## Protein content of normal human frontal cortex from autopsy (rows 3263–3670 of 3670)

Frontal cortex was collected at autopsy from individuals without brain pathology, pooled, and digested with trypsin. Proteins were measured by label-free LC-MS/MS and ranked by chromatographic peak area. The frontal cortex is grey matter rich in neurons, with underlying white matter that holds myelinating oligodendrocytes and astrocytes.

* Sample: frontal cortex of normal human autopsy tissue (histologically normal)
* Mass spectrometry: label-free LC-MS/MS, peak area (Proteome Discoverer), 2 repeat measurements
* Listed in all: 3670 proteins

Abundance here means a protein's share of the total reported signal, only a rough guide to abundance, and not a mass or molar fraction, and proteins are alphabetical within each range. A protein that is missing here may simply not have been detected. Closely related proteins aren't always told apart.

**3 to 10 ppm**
* CHMP7 [Q8WUX9]
* DNAJC13 [O75165]
* EIF2B4 [Q9UI10]
* ISLR [O14498]
* LARS2 [Q15031]
* NTMT1 [Q9BV86]
* RAE1 [P78406]

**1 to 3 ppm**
* AAMDC [Q9H7C9]
* AAMP [Q13685]
* ABCB10 [Q9NRK6]
* ABCE1 [P61221]
* ACOX3 [O15254]
* ADAM11 [O75078]
* ADAR [P55265]
* ADCY5 [O95622]
* ADCY8 [P40145]
* ADCY9 [O60503]
* ADGRB2 [O60241]
* ADK [P55263]
* ADO [Q96SZ5]
* AFG1L [Q8WV93]
* AGFG2 [O95081]
* AIDA [Q96BJ3]
* AKAP5 [P24588]
* AKT1 [P31749]
* AMPD3 [Q01432]
* ANAPC1 [Q9H1A4]
* ANKRD24 [Q8TF21]
* ANKRD44 [Q8N8A2]
* APBA2 [Q99767]
* APIP [Q96GX9]
* ARHGAP39 [Q9C0H5]
* ARMH3 [Q5T2E6]
* ASPHD1 [Q5U4P2]
* ATXN2L [Q8WWM7]
* AVL9 [Q8NBF6]
* BAG2 [O95816]
* BANK1 [Q8NDB2]
* BCAR1 [P56945]
* BECN1 [Q14457]
* BMPR2 [Q13873]
* BORCS6 [Q96GS4]
* BRAT1 [Q6PJG6]
* BRINP2 [Q9C0B6]
* BRK1 [Q8WUW1]
* BTN3A3 [O00478]
* BUD31 [P41223]
* C17orf75 [Q9HAS0]
* CABLES1 [Q8TDN4]
* CARMIL1 [Q5VZK9]
* CARTPT [Q16568]
* CBL [P22681]
* CBLB [Q13191]
* CCAR1 [Q8IX12]
* CCDC127 [Q96BQ5]
* CD38 [P28907]
* CENPVL3 [A0A0U1RRI6]
* CEPT1 [Q9Y6K0]
* CHAMP1 [Q96JM3]
* CIAO1 [O76071]
* CLUH [O75153]
* CNBP [P62633]
* CNNM1 [Q9NRU3]
* CNNM2 [Q9H8M5]
* CNNM4 [Q6P4Q7]
* CNOT1 [A5YKK6]
* CNTNAP4 [Q9C0A0]
* COA7 [Q96BR5]
* COG2 [Q14746]
* COQ5 [Q5HYK3]
* COQ7 [Q99807]
* CORO2A [Q92828]
* CPOX [P36551]
* CPSF3 [Q9UKF6]
* CRELD1 [Q96HD1]
* CSK [P41240]
* CYLD [Q9NQC7]
* CYP2J2 [P51589]
* CYP46A1 [Q9Y6A2]
* DCAKD [Q8WVC6]
* DCPS [Q96C86]
* DDX4 [Q9NQI0]
* DDX42 [Q86XP3]
* DENND5A [Q6IQ26]
* DENR [O43583]
* DGKA [P23743]
* DHRS4 [Q9BTZ2]
* DNAJB14 [Q8TBM8]
* DNAJC10 [Q8IXB1]
* DPM3 [Q9P2X0]
* DPP6 [P42658]
* DPY30 [Q9C005]
* DRAP1 [Q14919]
* EIF2B1 [Q14232]
* EIF4E2 [O60573]
* ENTPD2 [Q9Y5L3]
* ENY2 [Q9NPA8]
* ERBIN [Q96RT1]
* EXOC8 [Q8IYI6]
* FAF1 [Q9UNN5]
* FAM171B [Q6P995]
* FAM234B [A2RU67]
* FAM3C [Q92520]
* FARS2 [O95363]
* FBXL20 [Q96IG2]
* FBXO22 [Q8NEZ5]
* FBXO3 [Q9UK99]
* FERMT1 [Q9BQL6]
* FNBP1 [Q96RU3]
* FRMD4A [Q9P2Q2]
* FRMD4B [Q9Y2L6]
* FUBP3 [Q96I24]
* G3BP1 [Q13283]
* GARNL3 [Q5VVW2]
* GCN1 [Q92616]
* GET4 [Q7L5D6]
* GGA1 [Q9UJY5]
* GGPS1 [O95749]
* GHDC [Q8N2G8]
* GIMAP8 [Q8ND71]
* GIPC1 [O14908]
* GLMN [Q92990]
* GLRX3 [O76003]
* GPC5 [P78333]
* GRAMD2B [Q96HH9]
* GSPT1 [P15170]
* HDAC11 [Q96DB2]
* HMGN4 [O00479]
* HOOK3 [Q86VS8]
* INPP4B [O15327]
* INPP5A [Q14642]
* INPPL1 [O15357]
* ISLR2 [Q6UXK2]
* ISY1 [Q9ULR0]
* ITCH [Q96J02]
* ITGB8 [P26012]
* ITM2C [Q9NQX7]
* JSRP1 [Q96MG2]
* KCNMA1 [Q12791]
* KCTD1 [Q719H9]
* KCTD8 [Q6ZWB6]
* KDSR [Q06136]
* KIAA1549 [Q9HCM3]
* KIAA1671 [Q9BY89]
* KIDINS220 [Q9ULH0]
* KLC3 [Q6P597]
* KLC4 [Q9NSK0]
* LMAN2 [Q12907]
* LMF1 [Q96S06]
* LONP2 [Q86WA8]
* LPGAT1 [Q92604]
* LRPAP1 [P30533]
* LRRTM4 [Q86VH4]
* MAP3K15 [Q6ZN16]
* MAP3K5 [Q99683]
* MAP3K7 [O43318]
* MAP4K3 [Q8IVH8]
* MARS2 [Q96GW9]
* MDK [P21741]
* MEGF8 [Q7Z7M0]
* MEGF9 [Q9H1U4]
* MEMO1 [Q9Y316]
* MICU3 [Q86XE3]
* MLIP [Q5VWP3]
* MLKL [Q8NB16]
* MLST8 [Q9BVC4]
* MRPL13 [Q9BYD1]
* MRPL38 [Q96DV4]
* MT-ND4 [P03905]
* MTHFD1L [Q6UB35]
* MX1 [P20591]
* MYADM [Q96S97]
* MYO1E [Q12965]
* MYO9A [B2RTY4]
* NAPEPLD [Q6IQ20]
* NASP [P49321]
* NCLN [Q969V3]
* NDE1 [Q9NXR1]
* NDUFAF7 [Q7L592]
* NDUFAF8 [A1L188]
* NDUFV3 [P56181]
* NECAP2 [Q9NVZ3]
* NEDD4 [P46934]
* NGEF [Q8N5V2]
* NLRX1 [Q86UT6]
* NOP58 [Q9Y2X3]
* NPC1 [O15118]
* NSUN2 [Q08J23]
* NT5C [Q8TCD5]
* NT5C1A [Q9BXI3]
* NUDT9 [Q9BW91]
* NUP160 [Q12769]
* NUP205 [Q92621]
* OCIAD2 [Q56VL3]
* OGFRL1 [Q5TC84]
* OSBPL3 [Q9H4L5]
* OSBPL6 [Q9BZF3]
* OXA1L [Q15070]
* PACS2 [Q86VP3]
* PARP4 [Q9UKK3]
* PARS2 [Q7L3T8]
* PCDH7 [O60245]
* PCDH9 [Q9HC56]
* PCP4L1 [A6NKN8]
* PDF [Q9HBH1]
* PDP1 [Q9P0J1]
* PDS5A [Q29RF7]
* PFKFB3 [Q16875]
* PGAP1 [Q75T13]
* PHACTR1 [Q9C0D0]
* PI4K2A [Q9BTU6]
* PIGU [Q9H490]
* PIP4P1 [Q86T03]
* PIP4P2 [Q8N4L2]
* PIP5K1A [Q99755]
* PISD [Q9UG56]
* PLXNB2 [O15031]
* PNN [Q9H307]
* PNPLA8 [Q9NP80]
* POLR3D [P05423]
* PPID [Q08752]
* PPIH [O43447]
* PPM1B [O75688]
* PPOX [P50336]
* PPP1R2 [P41236]
* PRKAG1 [P54619]
* PRKAG2 [Q9UGJ0]
* PRKCI [P41743]
* PRKCZ [Q05513]
* PRPF6 [O94906]
* PRPF8 [Q6P2Q9]
* PSMB10 [P40306]
* PSMG1 [O95456]
* PTBP2 [Q9UKA9]
* PTGR2 [Q8N8N7]
* PTPRK [Q15262]
* PXK [Q7Z7A4]
* QPCT [Q16769]
* RAB24 [Q969Q5]
* RABL2A [Q9UBK7]
* RALBP1 [Q15311]
* RASGRF1 [Q13972]
* RECQL [P46063]
* RELA [Q04206]
* RFTN2 [Q52LD8]
* RGPD5 [Q99666]
* RILPL1 [Q5EBL4]
* RIMOC1 [A6NDU8]
* RIMS1 [Q86UR5]
* RIT2 [Q99578]
* RMDN2 [Q96LZ7]
* RNASET2 [O00584]
* RPTOR [Q8N122]
* RRAGC [Q9HB90]
* SAFB [Q15424]
* SCFD2 [Q8WU76]
* SCN8A [Q9UQD0]
* SCRIB [Q14160]
* SCRN3 [Q0VDG4]
* SEC16A [O15027]
* SEL1L [Q9UBV2]
* SELENOM [Q8WWX9]
* SELENOW [P63302]
* SEMA7A [O75326]
* SERPINB8 [P50452]
* SESN1 [Q9Y6P5]
* SLC25A20 [O43772]
* SLC27A1 [Q6PCB7]
* SLC35A4 [L0R6Q1]
* SMARCA1 [P28370]
* SMARCA5 [O60264]
* SMCR8 [Q8TEV9]
* SMIM20 [Q8N5G0]
* SNX17 [Q15036]
* SNX32 [Q86XE0]
* SPART [Q8N0X7]
* SPATA20 [Q8TB22]
* SPIRE1 [Q08AE8]
* SRPK1 [Q96SB4]
* SRRM2 [Q9UQ35]
* SSRP1 [Q08945]
* STON2 [Q8WXE9]
* STRADA [Q7RTN6]
* STRN [O43815]
* STS [P08842]
* STT3B [Q8TCJ2]
* STX18 [Q9P2W9]
* SUPT16H [Q9Y5B9]
* TAMM41 [Q96BW9]
* TBC1D1 [Q86TI0]
* TBCE [Q15813]
* TBRG4 [Q969Z0]
* TCERG1 [O14776]
* TECPR1 [Q7Z6L1]
* TEX2 [Q8IWB9]
* TIMM13 [Q9Y5L4]
* TMEM132A [Q24JP5]
* TMEM163 [Q8TC26]
* TMOD3 [Q9NYL9]
* TOP1 [P11387]
* TOP2B [Q02880]
* TRAPPC5 [Q8IUR0]
* TRHDE [Q9UKU6]
* TRIM21 [P19474]
* TRIM32 [Q13049]
* TRIM46 [Q7Z4K8]
* TRIP12 [Q14669]
* TRMT10C [Q7L0Y3]
* TSC1 [Q92574]
* TSC2 [P49815]
* TTBK1 [Q5TCY1]
* TTC1 [Q99614]
* TTPAL [Q9BTX7]
* U2AF1 [Q01081]
* UBA2 [Q9UBT2]
* UBAP1 [Q9NZ09]
* UBE2L6 [O14933]
* UBTF [P17480]
* UGGT2 [Q9NYU1]
* UGT8 [Q16880]
* ULK1 [O75385]
* ULK3 [Q6PHR2]
* UTP14A [Q9BVJ6]
* UTP14C [Q5TAP6]
* UVRAG [Q9P2Y5]
* VIPAS39 [Q9H9C1]
* VPS25 [Q9BRG1]
* WDFY3 [Q8IZQ1]
* WDR26 [Q9H7D7]
* WDR48 [Q8TAF3]
* WDR77 [Q9BQA1]
* WDR91 [A4D1P6]
* ZPR1 [O75312]

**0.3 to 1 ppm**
* AGAP1 [Q9UPQ3]
* AGAP5 [A6NIR3]
* AGPAT1 [Q99943]
* ANO6 [Q4KMQ2]
* ARFGAP2 [Q8N6H7]
* CCDC178 [Q5BJE1]
* CCDC91 [Q7Z6B0]
* CD46 [P15529]
* CLDND1 [Q9NY35]
* CNOT10 [Q9H9A5]
* COCH [O43405]
* CSTF2 [P33240]
* CSTF2T [Q9H0L4]
* DAGLB [Q8NCG7]
* DHRS7B [Q6IAN0]
* DHX36 [Q9H2U1]
* DNAJC7 [Q99615]
* EMC3 [Q9P0I2]
* EXD2 [Q9NVH0]
* FAM136A [Q96C01]
* HOMER2 [Q9NSB8]
* HS1BP3 [Q53T59]
* IFIT5 [Q13325]
* LMBRD2 [Q68DH5]
* LMTK3 [Q96Q04]
* LRRC14 [Q15048]
* LYST [Q99698]
* MAEA [Q7L5Y9]
* MRPL49 [Q13405]
* MTMR14 [Q8NCE2]
* MTMR6 [Q9Y217]
* MYO1G [B0I1T2]
* NCOA5 [Q9HCD5]
* NDUFAF6 [Q330K2]
* NEK7 [Q8TDX7]
* NHEJ1 [Q9H9Q4]
* NPDC1 [Q9NQX5]
* NUDCD1 [Q96RS6]
* NUP88 [Q99567]
* NXF1 [Q9UBU9]
* OPTN [Q96CV9]
* PALD1 [Q9ULE6]
* PIK3CA [P42336]
* PIR [O00625]
* PLXND1 [Q9Y4D7]
* PNMA6F [A0A0J9YX94]
* PPP1R3F [Q6ZSY5]
* PYURF [Q96I23]
* RANGAP1 [P46060]
* RBBP5 [Q15291]
* RBFOX1 [Q9NWB1]
* RBFOX3 [A6NFN3]
* RP2 [O75695]
* SACS [Q9NZJ4]
* SARM1 [Q6SZW1]
* SCLY [Q96I15]
* SELENOO [Q9BVL4]
* SEMA3B [Q13214]
* STAT6 [P42226]
* TAB1 [Q15750]
* TBCK [Q8TEA7]
* TMEM121B [Q9BXQ6]
* TSNAX [Q99598]
* TTC39C [Q8N584]
* VPS13D [Q5THJ4]
* VPS41 [P49754]
* YLPM1 [P49750]

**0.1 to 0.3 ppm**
* EFNB2 [P52799]
* HOXD4 [P09016]
* IL6ST [P40189]
* MTM1 [Q13496]
* NTN3 [O00634]
* POLR2I [P36954]
* TRAPPC8 [Q9Y2L5]
* WDR17 [Q8IZU2]